## Mouse spleen metabolites after 7 Gy gamma irradiation versus no irradiation in iron-dextran-loaded mice

Mice were loaded with iron by intravenous iron dextran (50 mg iron in total over two weeks), modelling transfusional iron overload. They were then either left alone or given 7 Gy of caesium-137 gamma radiation in two fractions three hours apart, and spleens were taken four days later for LC-MS. Excess iron can promote oxidative stress, which may interact with radiation damage.

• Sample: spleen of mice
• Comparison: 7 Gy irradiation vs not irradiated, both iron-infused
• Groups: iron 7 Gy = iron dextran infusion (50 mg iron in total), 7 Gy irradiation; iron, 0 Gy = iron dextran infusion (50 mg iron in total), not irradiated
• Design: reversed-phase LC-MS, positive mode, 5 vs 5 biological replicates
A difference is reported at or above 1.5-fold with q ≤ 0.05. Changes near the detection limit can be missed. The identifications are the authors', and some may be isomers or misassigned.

Of 100 compounds compared, 7 were higher and 13 lower in “iron 7 Gy” than in “iron, 0 Gy”.

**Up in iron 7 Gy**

| molecule | fold | consistent replicates |
| --- | --- | --- |
| Phosphocreatine | 6.6x | 5/5 |
| Cysteine | 2.6x | 5/5 |
| Cystine | 2.6x | 5/5 |
| Creatine | 2x | 5/5 |
| Indole-3-acetic acid | 1.7x | 5/5 |
| CAR 8:0;OH | 1.6x | 5/5 |
| gamma-Glutamylcysteine | 1.6x | 5/5 |

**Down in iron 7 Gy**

| molecule | fold | consistent replicates |
| --- | --- | --- |
| CMP-N-acetylneuraminic acid | 8.3x | 5/5 |
| Dimethylglycine | 5.3x | 5/5 |
| Glutathione disulfide | 3x | 5/5 |
| 5'-Methylthioadenosine | 2.2x | 5/5 |
| Hypoxanthine | 2.1x | 5/5 |
| Cytosine | 1.8x | 5/5 |
| Cytidine | 1.8x | 5/5 |
| Carnosine | 1.8x | 5/5 |
| Carnitine | 1.7x | 5/5 |
| Aspartic acid | 1.7x | 5/5 |
| AMP | 1.6x | 5/5 |
| Anthranilic acid | 1.6x | 5/5 |
| Acetylcholine | 1.5x | 5/5 |

CMP-N-acetylneuraminic acid, the activated sialic acid donor for glycosylation, and oxidized glutathione drop sharply. Phosphocreatine, creatine, cysteine and cystine rise. Phosphocreatine is labile during tissue handling, so its large change should be read with some caution.